== Rattus norvegicus Bag6 Large proline-rich protein BAG6 ==

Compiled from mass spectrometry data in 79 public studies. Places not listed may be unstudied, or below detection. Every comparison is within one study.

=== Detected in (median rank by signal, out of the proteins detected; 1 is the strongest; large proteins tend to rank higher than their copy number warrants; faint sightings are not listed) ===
- spermatids [#180 of 4200 (1 study)]
- spermatocytes [#270 of 4300 (1 study)]
- testis [#380 of 3000 (4 studies, 310 to 850)]
- Sertoli cells [#480 of 4400 (1 study)]
- NR8383 macrophages [#270 of 1300 (1 study)]
- primitive heart tube [#670 of 7100 (1 study)]
- heart primordium [#690 of 7200 (1 study)]
- C6 cells [#300 of 1300 (1 study)]
- astrocytes [#530 of 3700 (1 study)]
- INS-1 832/13 cells [#550 of 3200 (1 study)]
- cultured neuronal cells [#850 of 6300 (1 study)]
- INS-1E cells [#950 of 6300 (2 studies, 660 to 1200)]
- INS-1 cells [#860 of 5000 (1 study)]
- NR8383 cells [#750 of 3700 (2 studies, 280 to 1200)]
- PC12 cells [#740 of 3600 (3 studies, 560 to 1100)]
- prostate [#850 of 3900 (1 study)]
- cardiomyocytes [#820 of 3500 (4 studies, 740 to 1400)]
- cardiac fibroblasts [#800 of 2800 (1 study)]
- left atrium [#1200 of 5600 (1 study)]
- right atrium [#1200 of 5700 (1 study)]
- thymus [#1000 of 3800 (1 study)]
- lateral septum [#1000 of 3800 (1 study)]
- spleen [#890 of 2600 (1 study)]
- medial prefrontal cortex [#1200 of 4500 (1 study)]
- ovary [#880 of 2400 (1 study)]
- cerebellum molecular layer [#1300 of 5100 (1 study)]
- RCS cells [#1100 of 3400 (1 study)]
- cortical neurons [#1100 of 3300 (2 studies, 880 to 1300)]
- neurointermediate lobe of pituitary [#1600 of 7400 (2 studies, 1300 to 2000)]
- heart [#1300 of 4200 (9 studies, middle half 940 to 1600)]
- cerebellar white matter [#1400 of 4900 (1 study)]
- left ventricle [#1500 of 5400 (1 study)]
- right ventricle [#1500 of 5300 (1 study)]
- medial amygdala [#1400 of 4500 (1 study)]
- lung [#1600 of 5100 (3 studies, 1200 to 3500)]
- skeletal muscle [#1100 of 2600 (2 studies, 970 to 1300)]
- oligodendrocyte precursor cells [#1300 of 3400 (1 study)]
- kidney [#1600 of 5100 (5 studies, 1300 to 2700)]
- atrial cardiomyocytes [#1600 of 4400 (1 study)]
- cardiomyocyte-neuron co-culture [#1200 of 2500 (1 study)]
- trigeminal ganglion [#1700 of 4800 (1 study)]
- hippocampus [#1700 of 4800 (7 studies, 740 to 2200)]
- spinal cord [#1900 of 5500 (4 studies, 1600 to 2500)]
- frontal cortex [#1900 of 5800 (2 studies, 1500 to 2400)]
- brain [#1400 of 2800 (7 studies, 1000 to 2900)]
- heart ventricle [#1200 of 2100 (1 study)]
- cerebral cortex [#1600 of 3900 (1 study)]
- submandibular gland [#1900 of 4700 (1 study)]
- nucleus accumbens [#2100 of 5900 (2 studies, 1300 to 2900)]
- R28 cells [#1900 of 4200 (1 study)]
- liver [#1900 of 3900 (6 studies, 1200 to 3000)]
- heart left ventricle [#1800 of 3300 (4 studies, 1300 to 1900)]
- neocortex [#1900 of 3300 (1 study)]
- bone marrow mesenchymal stromal cells [#2900 of 7300 (1 study)]
- glomerulus [#2900 of 6200 (1 study)]
- kidney tubules [#3100 of 5900 (1 study)]

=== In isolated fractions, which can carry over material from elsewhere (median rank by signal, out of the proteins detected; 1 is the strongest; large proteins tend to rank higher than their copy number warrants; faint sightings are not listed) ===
- INS-1E cells, cytoplasm [#550 of 6800 (1 study)]
- L6 myoblasts, membranes [#1100 of 6200 (1 study)]
- frontal cortex, synaptosomes [#1700 of 6700 (1 study)]

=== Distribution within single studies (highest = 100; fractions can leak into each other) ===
- testis 100, brain 26, heart 24, spleen 22, down to lung 15
- testis 100, skeletal muscle 22, kidney 19, lung 18
- fractions of INS-1E cells: cytoplasm 100, whole 26, membranes 7, nucleus 5

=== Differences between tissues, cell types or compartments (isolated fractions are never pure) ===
- Rattus norvegicus INS-1E cells | cytoplasm vs total lysate | 2.6x higher (n=3)
- Rattus norvegicus INS-1E cells | membrane fraction vs total lysate | 4.3x lower (n=3)
- Rattus norvegicus INS-1E cells | nucleus vs total lysate | 5.9x lower (n=3)
- Rattus norvegicus | testis vs liver, both fresh frozen | 8.2x higher (n=4)
- Rattus norvegicus | testis vs kidney | 5.5x higher (n=4)